Pseudomonas aeruginosa PA1404, Uncharacterized protein [Q9I3U0]

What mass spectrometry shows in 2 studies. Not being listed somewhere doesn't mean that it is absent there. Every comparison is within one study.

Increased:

- Pseudomonas aeruginosa PAO1 cells; 10 µM D3 vs DMSO: 1.7× (n=4)

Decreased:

- Pseudomonas aeruginosa cultured in LB medium to early stationary phase; oxaborole-resistant mutant 5 vs wild type: 4.3× (n=4)
- Pseudomonas aeruginosa cultured in LB medium to early stationary phase; oxaborole-resistant mutant 7 vs wild type: 4× (n=4)
- Pseudomonas aeruginosa cultured in LB medium to early stationary phase; oxaborole-resistant mutant 10 vs wild type: 4× (n=4)